# Gametocyte erythrocyte cytosolic protein (PF3D7_1253000) in Plasmodium falciparum [Q8I4Q6]

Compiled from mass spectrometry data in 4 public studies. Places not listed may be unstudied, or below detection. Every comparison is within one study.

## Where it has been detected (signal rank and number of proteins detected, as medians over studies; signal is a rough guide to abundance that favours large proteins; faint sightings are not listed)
* stage V gametocytes — rank 620 of 2300 (1 study)
* gametocytes — rank 2300 of 4700 (1 study)
* cultured cells — rank 2400 of 3900 (2 studies)
* asexual blood stage (Plasmodium falciparum with Homo sapiens) — rank 3900 of 5900 (1 study)